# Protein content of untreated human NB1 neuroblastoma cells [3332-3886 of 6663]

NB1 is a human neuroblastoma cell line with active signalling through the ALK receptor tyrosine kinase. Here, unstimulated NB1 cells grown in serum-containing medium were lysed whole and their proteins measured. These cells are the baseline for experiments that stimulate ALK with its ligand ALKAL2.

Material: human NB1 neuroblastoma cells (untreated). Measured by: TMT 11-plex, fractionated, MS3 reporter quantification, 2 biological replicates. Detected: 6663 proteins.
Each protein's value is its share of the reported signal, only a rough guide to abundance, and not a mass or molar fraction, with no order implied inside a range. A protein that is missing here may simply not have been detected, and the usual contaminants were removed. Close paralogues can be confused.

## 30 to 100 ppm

| gene | description |
| --- | --- |
| AAAS | Aladin |
| AAMDC | Mth938 domain-containing protein |
| AAMP | Angio-associated migratory cell protein |
| AAR2 | Protein AAR2 homolog |
| ABHD11 | sn-1-specific diacylglycerol lipase ABHD11 |
| ABL1 | Tyrosine-protein kinase ABL1 |
| ACAD8 | Isobutyryl-CoA dehydrogenase, mitochondrial |
| ACOT13 | Acyl-coenzyme A thioesterase 13 |
| ACSS1 | Acetyl-coenzyme A synthetase 2-like, mitochondrial |
| ACTR3B | Actin-related protein 3B |
| ADAM10 | Disintegrin and metalloproteinase domain-containing protein 10 |
| ADGRL1 | Adhesion G protein-coupled receptor L1 |
| ADO | 2-aminoethanethiol dioxygenase |
| ADPRS | ADP-ribosylhydrolase ARH3 |
| AHNAK2 | Protein AHNAK2 |
| AKAP11 | A-kinase anchor protein 11 |
| AKR7A2 | Aflatoxin B1 aldehyde reductase member 2 |
| AMDHD2 | N-acetylglucosamine-6-phosphate deacetylase |
| ANKRD13A | Ankyrin repeat domain-containing protein 13A |
| ANKRD50 | Ankyrin repeat domain-containing protein 50 |
| ANO10 | Anoctamin-10 |
| ANP32B | Acidic leucine-rich nuclear phosphoprotein 32 family member B |
| APOO | MICOS complex subunit MIC26 |
| APPL2 | DCC-interacting protein 13-beta |
| APTX | Aprataxin |
| ARHGAP42 | Rho GTPase-activating protein 42 |
| ARHGEF10 | Rho guanine nucleotide exchange factor 10 |
| ARL2 | ADP-ribosylation factor-like protein 2 |
| ARL6IP4 | ADP-ribosylation factor-like protein 6-interacting protein 4 |
| ARPC5L | Actin-related protein 2/3 complex subunit 5-like protein |
| ARRB1 | Beta-arrestin-1 |
| ARSB | Arylsulfatase B |
| AS3MT | Arsenite methyltransferase |
| ASCC2 | Activating signal cointegrator 1 complex subunit 2 |
| ASMTL | Probable bifunctional dTTP/UTP pyrophosphatase/methyltransferase protein |
| ASTN2 | Astrotactin-2 |
| ATCAY | Caytaxin |
| ATF7IP | Activating transcription factor 7-interacting protein 1 |
| ATN1 | Atrophin-1 |
| ATP13A3 | Polyamine-transporting ATPase 13A3 |
| ATP5MJ | ATP synthase F(0) complex subunit j, mitochondrial |
| ATP5PF | ATP synthase peripheral stalk subunit F6, mitochondrial |
| ATP6V0C | V-type proton ATPase 16 kDa proteolipid subunit c |
| ATP6V1G1 | V-type proton ATPase subunit G 1 |
| ATRIP | ATR-interacting protein |
| AURKB | Aurora kinase B |
| AVEN | Cell death regulator Aven |
| B4GALNT1 | Beta-1,4 N-acetylgalactosaminyltransferase 1 |
| BAK1 | Bcl-2 homologous antagonist/killer |
| BCCIP | BRCA2 and CDKN1A-interacting protein |
| BCL9 | B-cell CLL/lymphoma 9 protein |
| BIRC2 | Baculoviral IAP repeat-containing protein 2 |
| BLOC1S1 | Biogenesis of lysosome-related organelles complex 1 subunit 1 |
| BLTP3B | Bridge-like lipid transfer protein family member 3B |
| BNIP1 | Vesicle transport protein SEC20 |
| BNIP3 | BCL2/adenovirus E1B 19 kDa protein-interacting protein 3 |
| BPGM | Bisphosphoglycerate mutase |
| BUD13 | BUD13 homolog |
| C1orf174 | UPF0688 protein C1orf174 |
| C1orf43 | Protein C1orf43 |
| C2orf49 | Ashwin |
| CACFD1 | Calcium channel flower homolog |
| CAMK1D | Calcium/calmodulin-dependent protein kinase type 1D |
| CAPN5 | Calpain-5 |
| CASC3 | Protein CASC3 |
| CCDC124 | Coiled-coil domain-containing protein 124 |
| CCDC134 | Coiled-coil domain-containing protein 134 |
| CCDC85C | Coiled-coil domain-containing protein 85C |
| CCDC86 | Coiled-coil domain-containing protein 86 |
| CCDC97 | Coiled-coil domain-containing protein 97 |
| CCND1 | G1/S-specific cyclin-D1 |
| CCZ1B | Vacuolar fusion protein CCZ1 homolog B |
| CD276 | CD276 antigen |
| CD320 | CD320 antigen |
| CDC34 | Ubiquitin-conjugating enzyme E2 R1 |
| CDCA3 | Cell division cycle-associated protein 3 |
| CEND1 | Cell cycle exit and neuronal differentiation protein 1 |
| CENPB | Major centromere autoantigen B |
| CEP350 | Centrosome-associated protein 350 |
| CETN2 | Centrin-2 |
| CFAP20 | Cilia- and flagella-associated protein 20 |
| CFDP1 | Craniofacial development protein 1 |
| CHAF1B | Chromatin assembly factor 1 subunit B |
| CHD2 | Chromodomain-helicase-DNA-binding protein 2 |
| CHEK2 | Serine/threonine-protein kinase Chk2 |
| CHST14 | Carbohydrate sulfotransferase 14 |
| CIP2A | Protein CIP2A |
| CIZ1 | Cip1-interacting zinc finger protein |
| CLEC16A | Protein CLEC16A |
| CLOCK | Circadian locomoter output cycles protein kaput |
| CLU | Clusterin |
| CMPK1 | UMP-CMP kinase |
| CMTM6 | CKLF-like MARVEL transmembrane domain-containing protein 6 |
| CNOT3 | CCR4-NOT transcription complex subunit 3 |
| CNTN2 | Contactin-2 |
| COA6 | Cytochrome c oxidase assembly factor 6 homolog |
| COMMD3 | COMM domain-containing protein 3 |
| COP1 | E3 ubiquitin-protein ligase COP1 |
| COPE | Coatomer subunit epsilon |
| COPRS | Coordinator of PRMT5 and differentiation stimulator |
| COPS8 | COP9 signalosome complex subunit 8 |
| COPZ1 | Coatomer subunit zeta-1 |
| COQ8A | Atypical kinase COQ8A, mitochondrial |
| CORO2A | Coronin-2A |
| COX15 | Heme A synthase COX15 |
| COX6B1 | Cytochrome c oxidase subunit 6B1 |
| CPEB4 | Cytoplasmic polyadenylation element-binding protein 4 |
| CRBN | Protein cereblon |
| CROT | Peroxisomal carnitine O-octanoyltransferase |
| CRTAC1 | Cartilage acidic protein 1 |
| CRYZL1 | Quinone oxidoreductase-like protein 1 |
| CST3 | Cystatin-C |
| CTDP1 | RNA polymerase II subunit A C-terminal domain phosphatase |
| CTSC | Dipeptidyl peptidase 1 |
| CUEDC2 | CUE domain-containing protein 2 |
| CWF19L2 | CWF19-like protein 2 |
| CYBC1 | Cytochrome b-245 chaperone 1 |
| CYLD | Ubiquitin carboxyl-terminal hydrolase CYLD |
| DAG1 | Dystroglycan 1 |
| DCAF8 | DDB1- and CUL4-associated factor 8 |
| DCAKD | Dephospho-CoA kinase domain-containing protein |
| DCK | Deoxycytidine kinase |
| DCLK2 | Serine/threonine-protein kinase DCLK2 |
| DDI2 | Protein DDI1 homolog 2 |
| DDX47 | Probable ATP-dependent RNA helicase DDX47 |
| DHRS7 | Dehydrogenase/reductase SDR family member 7 |
| DICER1 | Endoribonuclease Dicer |
| DIMT1 | Dimethyladenosine transferase |
| DIP2C | Disco-interacting protein 2 homolog C |
| DNAAF10 | Dynein axonemal assembly factor 10 |
| DNAJA3 | DnaJ homolog subfamily A member 3, mitochondrial |
| DNAJB6 | DnaJ homolog subfamily B member 6 |
| DNAJC16 | DnaJ homolog subfamily C member 16 |
| DNMT3A | DNA (cytosine-5)-methyltransferase 3A |
| DPF2 | Zinc finger protein ubi-d4 |
| DSTYK | Dual serine/threonine and tyrosine protein kinase |
| ECI1 | Enoyl-CoA delta isomerase 1, mitochondrial |
| EEF1AKMT2 | EEF1A lysine methyltransferase 2 |
| EGLN1 | Egl nine homolog 1 |
| EHD4 | EH domain-containing protein 4 |
| EIF1B | Eukaryotic translation initiation factor 1b |
| EIF2AK4 | eIF-2-alpha kinase GCN2 |
| EIF3M | Eukaryotic translation initiation factor 3 subunit M |
| EIF4H | Eukaryotic translation initiation factor 4H |
| ELAPOR1 | Endosome/lysosome-associated apoptosis and autophagy regulator 1 |
| ELAVL4 | ELAV-like protein 4 |
| ELP2 | Elongator complex protein 2 |
| ELP4 | Elongator complex protein 4 |
| EMC3 | ER membrane protein complex subunit 3 |
| EMG1 | Ribosomal RNA small subunit methyltransferase NEP1 |
| ERCC6L | DNA excision repair protein ERCC-6-like |
| ERGIC3 | Endoplasmic reticulum-Golgi intermediate compartment protein 3 |
| ETFDH | Electron transfer flavoprotein-ubiquinone oxidoreductase, mitochondrial |
| EVL | Ena/VASP-like protein |
| EXOC6 | Exocyst complex component 6 |
| EXOSC4 | Exosome complex component RRP41 |
| EXOSC9 | Exosome complex component RRP45 |
| FAHD1 | Oxaloacetate tautomerase FAHD1, mitochondrial |
| FAIM2 | Protein lifeguard 2 |
| FAM162A | Protein FAM162A |
| FAM91A1 | Protein FAM91A1 |
| FAS | Tumor necrosis factor receptor superfamily member 6 |
| FASTKD2 | FAST kinase domain-containing protein 2, mitochondrial |
| FCHSD2 | F-BAR and double SH3 domains protein 2 |
| FGD4 | FYVE, RhoGEF and PH domain-containing protein 4 |
| FIP1L1 | Pre-mRNA 3'-end-processing factor FIP1 |
| FNDC3B | Fibronectin type III domain-containing protein 3B |
| FOSL2 | Fos-related antigen 2 |
| FSD1L | FSD1-like protein |
| FUT8 | Alpha-(1,6)-fucosyltransferase |
| GAB2 | GRB2-associated-binding protein 2 |
| GABPB1 | GA-binding protein subunit beta-1 |
| GALE | UDP-glucose 4-epimerase |
| GALT | Galactose-1-phosphate uridylyltransferase |
| GATA3 | Trans-acting T-cell-specific transcription factor GATA-3 |
| GDPD1 | Lysophospholipase D GDPD1 |
| GET4 | Golgi to ER traffic protein 4 homolog |
| GGT7 | Glutathione hydrolase 7 |
| GLI2 | Zinc finger protein GLI2 |
| GNAI3 | Guanine nucleotide-binding protein G(i) subunit alpha-3 |
| GNB4 | Guanine nucleotide-binding protein subunit beta-4 |
| GNL3L | Guanine nucleotide-binding protein-like 3-like protein |
| GON4L | GON-4-like protein |
| GOSR1 | Golgi SNAP receptor complex member 1 |
| GPAA1 | GPI-anchor transamidase component GPAA1 |
| GPC1 | Glypican-1 |
| GPR107 | Protein GPR107 |
| GSN | Gelsolin |
| GSPT2 | Eukaryotic peptide chain release factor GTP-binding subunit ERF3B |
| GTF2A1 | Transcription initiation factor IIA subunit 1 |
| GTF2B | Transcription initiation factor IIB |
| GTF2H1 | General transcription factor IIH subunit 1 |
| GTPBP3 | 5-taurinomethyluridine-[tRNA] synthase subunit GTPB3, mitochondrial |
| GUCY1B1 | Guanylate cyclase soluble subunit beta-1 |
| GUK1 | Guanylate kinase |
| GULP1 | PTB domain-containing engulfment adapter protein 1 |
| H1-2 | Histone H1.2 |
| H1-3 | Histone H1.3 |
| H1-4 | Histone H1.4 |
| H1-5 | Histone H1.5 |
| HARS2 | Histidine--tRNA ligase, mitochondrial |
| HAUS3 | HAUS augmin-like complex subunit 3 |
| HEMK2 | Methyltransferase HEMK2 |
| HINT2 | Adenosine 5'-monophosphoramidase HINT2 |
| HMGB1 | High mobility group protein B1 |
| HMGN3 | High mobility group nucleosome-binding domain-containing protein 3 |
| HMGXB4 | HMG domain-containing protein 4 |
| HPS3 | BLOC-2 complex member HPS3 |
| HPS6 | BLOC-2 complex member HPS6 |
| HSDL1 | Inactive hydroxysteroid dehydrogenase-like protein 1 |
| IFIT5 | Interferon-induced protein with tetratricopeptide repeats 5 |
| IFT27 | Intraflagellar transport protein 27 homolog |
| IGBP1 | Immunoglobulin-binding protein 1 |
| IGFBP5 | Insulin-like growth factor-binding protein 5 |
| IKBIP | Inhibitor of nuclear factor kappa-B kinase-interacting protein |
| IMP4 | U3 small nucleolar ribonucleoprotein protein IMP4 |
| INCENP | Inner centromere protein |
| ING1 | Inhibitor of growth protein 1 |
| IRF2BPL | Probable E3 ubiquitin-protein ligase IRF2BPL |
| ISG15 | Ubiquitin-like protein ISG15 |
| ITFG1 | T-cell immunomodulatory protein |
| ITGA8 | Integrin alpha-8 |
| JMY | Junction-mediating and -regulatory protein |
| JUP | Junction plakoglobin |
| KANK2 | KN motif and ankyrin repeat domain-containing protein 2 |
| KDM2A | Lysine-specific demethylase 2A |
| KIAA1191 | Putative monooxygenase p33MONOX |
| KIAA1217 | Sickle tail protein homolog |
| KIF15 | Kinesin-like protein KIF15 |
| KIF22 | Kinesin-like protein KIF22 |
| KMT2B | Histone-lysine N-methyltransferase 2B |
| KNTC1 | Kinetochore-associated protein 1 |
| KRR1 | KRR1 small subunit processome component homolog |
| L2HGDH | L-2-hydroxyglutarate dehydrogenase, mitochondrial |
| LAMTOR2 | Ragulator complex protein LAMTOR2 |
| LIPA | Lysosomal acid lipase/cholesteryl ester hydrolase |
| LMBRD1 | Lysosomal cobalamin transport escort protein LMBD1 |
| LMF2 | Lipase maturation factor 2 |
| LPGAT1 | Acyl-CoA:lysophosphatidylglycerol acyltransferase 1 |
| LRCH3 | DISP complex protein LRCH3 |
| LSAMP | Limbic system-associated membrane protein |
| LSM14A | Protein LSM14 homolog A |
| LSM4 | U6 snRNA-associated Sm-like protein LSm4 |
| LUZP1 | Leucine zipper protein 1 |
| LYPLA1 | Acyl-protein thioesterase 1 |
| LZIC | Protein LZIC |
| MAN1B1 | Endoplasmic reticulum mannosyl-oligosaccharide 1,2-alpha-mannosidase |
| MAP2K3 | Dual specificity mitogen-activated protein kinase kinase 3 |
| MAP3K7 | Mitogen-activated protein kinase kinase kinase 7 |
| MARCHF11 | E3 ubiquitin-protein ligase MARCHF11 |
| MB21D2 | Nucleotidyltransferase MB21D2 |
| MBD3 | Methyl-CpG-binding domain protein 3 |
| MCM3AP | Germinal-center associated nuclear protein |
| MED6 | Mediator of RNA polymerase II transcription subunit 6 |
| METTL16 | RNA N(6)-adenosine-methyltransferase METTL16 |
| METTL26 | Methyltransferase-like 26 |
| METTL2B | tRNA N(3)-cytidine methyltransferase METTL2B |
| MFAP1 | Microfibrillar-associated protein 1 |
| MGA | MAX gene-associated protein |
| MGMT | Methylated-DNA--protein-cysteine methyltransferase |
| MGST3 | Glutathione S-transferase 3, mitochondrial |
| MIEN1 | Migration and invasion enhancer 1 |
| MINPP1 | Multiple inositol polyphosphate phosphatase 1 |
| MIS12 | Protein MIS12 homolog |
| MLLT1 | Protein ENL |
| MMAA | Methylmalonic aciduria type A protein, mitochondrial |
| MPG | DNA-3-methyladenine glycosylase |
| MPI | Mannose-6-phosphate isomerase |
| MPP2 | MAGUK p55 subfamily member 2 |
| MPZL1 | Myelin protein zero-like protein 1 |
| MRPL21 | Large ribosomal subunit protein bL21m |
| MRPL23 | Large ribosomal subunit protein uL23m |
| MRPL30 | Large ribosomal subunit protein uL30m |
| MRPL43 | Large ribosomal subunit protein mL43 |
| MRPL45 | Large ribosomal subunit protein mL45 |
| MRPL55 | Large ribosomal subunit protein mL55 |
| MRPS12 | Small ribosomal subunit protein uS12m |
| MRPS33 | Small ribosomal subunit protein mS33 |
| MT-ATP6 | ATP synthase F(0) complex subunit a |
| MTARC1 | Mitochondrial amidoxime-reducing component 1 |
| MTCH1 | Mitochondrial carrier homolog 1 |
| MTCL2 | Microtubule cross-linking factor 2 |
| MTFR1 | Mitochondrial fission regulator 1 |
| MTIF2 | Translation initiation factor IF-2, mitochondrial |
| MTIF3 | Translation initiation factor IF-3, mitochondrial |
| MTX3 | Metaxin-3 |
| MYCN | N-myc proto-oncogene protein |
| NAA35 | N-alpha-acetyltransferase 35, NatC auxiliary subunit |
| NAGA | Alpha-N-acetylgalactosaminidase |
| NAGLU | Alpha-N-acetylglucosaminidase |
| NCDN | Neurochondrin |
| NCEH1 | Neutral cholesterol ester hydrolase 1 |
| NCK1 | SH2/SH3 adapter protein NCK1 |
| NDUFA6 | NADH dehydrogenase [ubiquinone] 1 alpha subcomplex subunit 6 |
| NDUFB7 | NADH dehydrogenase [ubiquinone] 1 beta subcomplex subunit 7 |
| NDUFC2 | NADH dehydrogenase [ubiquinone] 1 subunit C2 |
| NECAP2 | Adaptin ear-binding coat-associated protein 2 |
| NEK7 | Serine/threonine-protein kinase Nek7 |
| NELFCD | Negative elongation factor C/D |
| NEMP1 | Nuclear envelope integral membrane protein 1 |
| NETO2 | Neuropilin and tolloid-like protein 2 |
| NFKB1 | Nuclear factor NF-kappa-B p105 subunit |
| NFKBIE | NF-kappa-B inhibitor epsilon |
| NOL3 | Nucleolar protein 3 |
| NOL7 | U3 small nucleolar RNA-associated protein NOL7 |
| NOP9 | Nucleolar protein 9 |
| NPC1 | NPC intracellular cholesterol transporter 1 |
| NPC2 | NPC intracellular cholesterol transporter 2 |
| NRF1 | Nuclear respiratory factor 1 |
| NSUN6 | tRNA (cytosine(72)-C(5))-methyltransferase NSUN6 |
| NT5DC1 | 5'-nucleotidase domain-containing protein 1 |
| NTAQ1 | Protein N-terminal glutamine amidohydrolase |
| NUDCD2 | NudC domain-containing protein 2 |
| NUP58 | Nucleoporin p58/p45 |
| NUSAP1 | Nucleolar and spindle-associated protein 1 |
| ORC2 | Origin recognition complex subunit 2 |
| OSBPL2 | Oxysterol-binding protein-related protein 2 |
| OSGEP | tRNA N6-adenosine threonylcarbamoyltransferase |
| OSGEPL1 | tRNA N6-adenosine threonylcarbamoyltransferase, mitochondrial |
| OVCA2 | Esterase OVCA2 |
| OXA1L | Mitochondrial inner membrane protein OXA1L |
| OXSM | 3-oxoacyl-[acyl-carrier-protein] synthase, mitochondrial |
| P3H3 | Prolyl 3-hydroxylase 3 |
| P4HTM | Transmembrane prolyl 4-hydroxylase |
| PAAF1 | Proteasomal ATPase-associated factor 1 |
| PACS2 | Phosphofurin acidic cluster sorting protein 2 |
| PAK1IP1 | p21-activated protein kinase-interacting protein 1 |
| PALD1 | Paladin |
| PARP9 | Protein mono-ADP-ribosyltransferase PARP9 |
| PCSK1N | ProSAAS |
| PDCD10 | Programmed cell death protein 10 |
| PDCL3 | Phosducin-like protein 3 |
| PDXP | Chronophin |
| PELO | Protein pelota homolog |
| PGAP4 | GPI-N-acetylgalactosamine transferase PGAP4 |
| PHC3 | Polyhomeotic-like protein 3 |
| PHOX2A | Paired mesoderm homeobox protein 2A |
| PI4KA | Phosphatidylinositol 4-kinase alpha |
| PIBF1 | Progesterone-induced-blocking factor 1 |
| PIGW | Glucosaminyl-phosphatidylinositol-acyltransferase PIGW |
| PIKFYVE | 1-phosphatidylinositol 3-phosphate 5-kinase |
| PITPNC1 | Cytoplasmic phosphatidylinositol transfer protein 1 |
| PLA2G15 | Lysosomal phospholipase A and acyltransferase |
| PLEKHH3 | Pleckstrin homology domain-containing family H member 3 |
| PLPBP | Pyridoxal phosphate homeostasis protein |
| PLXNA2 | Plexin-A2 |
| PMS1 | PMS1 protein homolog 1 |
| PNISR | Arginine/serine-rich protein PNISR |
| POLA1 | DNA polymerase alpha catalytic subunit |
| POLR1B | DNA-directed RNA polymerase I subunit RPA2 |
| POLR1E | DNA-directed RNA polymerase I subunit RPA49 |
| PPAT | Amidophosphoribosyltransferase |
| PPCDC | Phosphopantothenoylcysteine decarboxylase |
| PPIE | Peptidyl-prolyl cis-trans isomerase E |
| PPP1CB | Serine/threonine-protein phosphatase PP1-beta catalytic subunit |
| PPP6R2 | Serine/threonine-protein phosphatase 6 regulatory subunit 2 |
| PRAF2 | PRA1 family protein 2 |
| PREPL | Prolyl endopeptidase-like |
| PRKAB2 | 5'-AMP-activated protein kinase subunit beta-2 |
| PROS1 | Vitamin K-dependent protein S |
| PSMB6 | Proteasome subunit beta type-6 |
| PSME3IP1 | PSME3-interacting protein |
| PSMG2 | Proteasome assembly chaperone 2 |
| PTAR1 | Protein prenyltransferase alpha subunit repeat-containing protein 1 |
| PTPRS | Receptor-type tyrosine-protein phosphatase S |
| PUM1 | Pumilio homolog 1 |
| PWP1 | Periodic tryptophan protein 1 homolog |
| PXN | Paxillin |
| Q6ZSR9 | Uncharacterized protein FLJ45252 |
| QKI | KH domain-containing RNA-binding protein QKI |
| QRICH1 | Transcriptional regulator QRICH1 |
| QTRT2 | Queuine tRNA-ribosyltransferase accessory subunit 2 |
| RAB1B | Ras-related protein Rab-1B |
| RAB30 | Ras-related protein Rab-30 |
| RAB4A | Ras-related protein Rab-4A |
| RAB8A | Ras-related protein Rab-8A |
| RAC1 | Ras-related C3 botulinum toxin substrate 1 |
| RANBP9 | Ran-binding protein 9 |
| RARS2 | Probable arginine--tRNA ligase, mitochondrial |
| RBBP4 | Histone-binding protein RBBP4 |
| RBBP9 | Serine hydrolase RBBP9 |
| RBM33 | RNA-binding protein 33 |
| RBM8A | RNA-binding protein 8A |
| RCC1 | Regulator of chromosome condensation |
| RCC1L | RCC1-like G exchanging factor-like protein |
| REEP2 | Receptor expression-enhancing protein 2 |
| REEP4 | Receptor expression-enhancing protein 4 |
| RHOG | Rho-related GTP-binding protein RhoG |
| RINT1 | RAD50-interacting protein 1 |
| RNF2 | E3 ubiquitin-protein ligase RING2 |
| RP2 | Protein XRP2 |
| RPF2 | Ribosome production factor 2 homolog |
| RPL35 | Large ribosomal subunit protein uL29 |
| RPL38 | Large ribosomal subunit protein eL38 |
| RTCA | RNA 3'-terminal phosphate cyclase |
| RTF2 | Replication termination factor 2 |
| SCN3B | Sodium channel regulatory subunit beta-3 |
| SCO2 | Protein SCO2 homolog, mitochondrial |
| SCRN2 | Secernin-2 |
| SCRN3 | Secernin-3 |
| SCYL2 | SCY1-like protein 2 |
| SDE2 | Splicing regulator SDE2 |
| SEC14L1 | SEC14-like protein 1 |
| SEC61A1 | Protein transport protein Sec61 subunit alpha isoform 1 |
| SEPTIN3 | Neuronal-specific septin-3 |
| SETD1A | Histone-lysine N-methyltransferase SETD1A |
| SF3B4 | Splicing factor 3B subunit 4 |
| SFSWAP | Splicing factor, suppressor of white-apricot homolog |
| SLC12A9 | Solute carrier family 12 member 9 |
| SLC1A4 | Neutral amino acid transporter A |
| SLC1A5 | Neutral amino acid transporter B(0) |
| SLC20A1 | Sodium-dependent phosphate transporter 1 |
| SLC20A2 | Sodium-dependent phosphate transporter 2 |
| SLC25A20 | Mitochondrial carnitine/acylcarnitine carrier protein |
| SLC25A22 | Mitochondrial glutamate carrier 1 |
| SLC26A6 | Solute carrier family 26 member 6 |
| SLC30A1 | Proton-coupled zinc antiporter SLC30A1 |
| SLC30A7 | Zinc transporter 7 |
| SLC35A4 | SLC35A4 upstream open reading frame protein |
| SLC35B2 | Adenosine 3'-phospho 5'-phosphosulfate transporter 1 |
| SLC35F2 | Solute carrier family 35 member F2 |
| SLC38A1 | Sodium-coupled neutral amino acid symporter 1 |
| SLC38A2 | Sodium-coupled neutral amino acid symporter 2 |
| SLC6A6 | Sodium- and chloride-dependent taurine transporter |
| SLIRP | SRA stem-loop-interacting RNA-binding protein, mitochondrial |
| SLIT3 | Slit homolog 3 protein |
| SMAD4 | Mothers against decapentaplegic homolog 4 |
| SMCR8 | Guanine nucleotide exchange protein SMCR8 |
| SMG1 | Serine/threonine-protein kinase SMG1 |
| SMNDC1 | Survival of motor neuron-related-splicing factor 30 |
| SNAP91 | Clathrin coat assembly protein AP180 |
| SNCB | Beta-synuclein |
| SNRPA1 | U2 small nuclear ribonucleoprotein A' |
| SNRPB2 | U2 small nuclear ribonucleoprotein B'' |
| SNRPE | Small nuclear ribonucleoprotein E |
| SNRPGP15 | Putative small nuclear ribonucleoprotein G-like protein 15 |
| SNTB2 | Beta-2-syntrophin |
| SNX13 | Sorting nexin-13 |
| SNX30 | Sorting nexin-30 |
| SOAT1 | Sterol O-acyltransferase 1 |
| SOS1 | Son of sevenless homolog 1 |
| SPC24 | Kinetochore protein Spc24 |
| SPG7 | Mitochondrial inner membrane m-AAA protease component paraplegin |
| SPR | Sepiapterin reductase |
| SPTLC2 | Serine palmitoyltransferase 2 |
| SREK1 | Splicing regulatory glutamine/lysine-rich protein 1 |
| STAMBPL1 | AMSH-like protease |
| STAU2 | Double-stranded RNA-binding protein Staufen homolog 2 |
| STEAP3 | Metalloreductase STEAP3 |
| STX6 | Syntaxin-6 |
| STXBP5 | Syntaxin-binding protein 5 |
| SUCO | SUN domain-containing ossification factor |
| SUDS3 | Sin3 histone deacetylase corepressor complex component SDS3 |
| SYPL1 | Synaptophysin-like protein 1 |
| TAB1 | TGF-beta-activated kinase 1 and MAP3K7-binding protein 1 |
| TACC1 | Transforming acidic coiled-coil-containing protein 1 |
| TAGLN3 | Transgelin-3 |
| TAPT1 | Transmembrane anterior posterior transformation protein 1 homolog |
| TBC1D15 | TBC1 domain family member 15 |
| TBC1D22A | TBC1 domain family member 22A |
| TBX5 | T-box transcription factor TBX5 |
| TDP1 | Tyrosyl-DNA phosphodiesterase 1 |
| TERF2IP | Telomeric repeat-binding factor 2-interacting protein 1 |
| TFB1M | Dimethyladenosine transferase 1, mitochondrial |
| THOC7 | THO complex subunit 7 |
| TIMELESS | Protein timeless homolog |
| TIMM17B | Mitochondrial import inner membrane translocase subunit Tim17-B |
| TIMM8B | Mitochondrial import inner membrane translocase subunit Tim8 B |
| TJAP1 | Tight junction-associated protein 1 |
| TLK2 | Serine/threonine-protein kinase tousled-like 2 |
| TM9SF3 | Transmembrane 9 superfamily member 3 |
| TMED4 | Transmembrane emp24 domain-containing protein 4 |
| TMED5 | Transmembrane emp24 domain-containing protein 5 |
| TMEM165 | Putative divalent cation/proton antiporter TMEM165 |
| TMEM184C | Transmembrane protein 184C |
| TMEM201 | Transmembrane protein 201 |
| TMEM214 | Transmembrane protein 214 |
| TMEM263 | Transmembrane protein 263 |
| TMEM33 | Transmembrane protein 33 |
| TMEM63B | Mechanosensitive cation channel TMEM63B |
| TMT1B | Thiol S-methyltransferase TMT1B |
| TMTC3 | Protein O-mannosyl-transferase TMTC3 |
| TOM1 | Target of Myb1 membrane trafficking protein |
| TOMM40L | Mitochondrial import receptor subunit TOM40B |
| TOP3B | DNA topoisomerase 3-beta-1 |
| TOR1A | Torsin-1A |
| TPMT | Thiopurine S-methyltransferase |
| TRA2A | Transformer-2 protein homolog alpha |
| TRA2B | Transformer-2 protein homolog beta |
| TRAPPC4 | Trafficking protein particle complex subunit 4 |
| TRIM26 | Tripartite motif-containing protein 26 |
| TRIM56 | E3 ubiquitin-protein ligase TRIM56 |
| TRMT112 | Multifunctional methyltransferase subunit TRM112-like protein |
| TRMT61A | tRNA (adenine(58)-N(1))-methyltransferase catalytic subunit TRMT61A |
| TSPO | Translocator protein |
| TTC17 | Tetratricopeptide repeat protein 17 |
| TTC39C | Tetratricopeptide repeat protein 39C |
| TTC5 | Tetratricopeptide repeat protein 5 |
| TTK | Dual specificity protein kinase TTK |
| TXNRD2 | Thioredoxin reductase 2, mitochondrial |
| TYMS | Thymidylate synthase |
| UAP1 | UDP-N-acetylhexosamine pyrophosphorylase |
| UBAC2 | Ubiquitin-associated domain-containing protein 2 |
| UBAP2 | Ubiquitin-associated protein 2 |
| UBE2C | Ubiquitin-conjugating enzyme E2 C |
| UBL4A | Ubiquitin-like protein 4A |
| UBLCP1 | Ubiquitin-like domain-containing CTD phosphatase 1 |
| UBQLN1 | Ubiquilin-1 |
| UBQLN2 | Ubiquilin-2 |
| UBR2 | E3 ubiquitin-protein ligase UBR2 |
| UBR7 | Putative E3 ubiquitin-protein ligase UBR7 |
| UBXN4 | UBX domain-containing protein 4 |
| UFC1 | Ubiquitin-fold modifier-conjugating enzyme 1 |
| UNK | RING finger protein unkempt homolog |
| UQCC2 | Ubiquinol-cytochrome c reductase complex assembly factor 2 |
| UQCR10 | Cytochrome b-c1 complex subunit 9 |
| USF1 | Upstream stimulatory factor 1 |
| USP25 | Ubiquitin carboxyl-terminal hydrolase 25 |
| USP48 | Ubiquitin carboxyl-terminal hydrolase 48 |
| UTP18 | U3 small nucleolar RNA-associated protein 18 homolog |
| VAMP7 | Vesicle-associated membrane protein 7 |
| VANGL2 | Vang-like protein 2 |
| VARS2 | Valine--tRNA ligase, mitochondrial |
| VIPAS39 | Spermatogenesis-defective protein 39 homolog |
| VMA21 | Vacuolar ATPase assembly integral membrane protein VMA21 |
| VPS39 | Vam6/Vps39-like protein |
| VPS50 | Syndetin |
| VPS52 | Vacuolar protein sorting-associated protein 52 homolog |
| VRK1 | Serine/threonine-protein kinase VRK1 |
| VTI1A | Vesicle transport through interaction with t-SNAREs homolog 1A |
| VTI1B | Vesicle transport through interaction with t-SNAREs homolog 1B |
| WASL | Actin nucleation-promoting factor WASL |
| WDR24 | GATOR2 complex protein WDR24 |
| WDR26 | WD repeat-containing protein 26 |
| WDR41 | WD repeat-containing protein 41 |
| WDR46 | WD repeat-containing protein 46 |
| WDR6 | tRNA (34-2'-O)-methyltransferase regulator WDR6 |
| WDR77 | Methylosome protein WDR77 |
| WWP2 | NEDD4-like E3 ubiquitin-protein ligase WWP2 |
| XIAP | E3 ubiquitin-protein ligase XIAP |
| YBEY | Endoribonuclease YbeY |
| YEATS2 | YEATS domain-containing protein 2 |
| YIPF5 | Protein YIPF5 |
| YTHDF1 | YTH domain-containing family protein 1 |
| ZFAND5 | AN1-type zinc finger protein 5 |
| ZFP91 | E3 ubiquitin-protein ligase ZFP91 |
| ZMIZ1 | Zinc finger MIZ domain-containing protein 1 |
| ZMYM3 | Zinc finger MYM-type protein 3 |
| ZNF207 | BUB3-interacting and GLEBS motif-containing protein ZNF207 |
| ZNF280C | Zinc finger protein 280C |
| ZNF644 | Zinc finger protein 644 |
| ZNF830 | Zinc finger protein 830 |
| ZPR1 | Zinc finger protein ZPR1 |
| ZRANB2 | Zinc finger Ran-binding domain-containing protein 2 |
| ZSWIM8 | Zinc finger SWIM domain-containing protein 8 |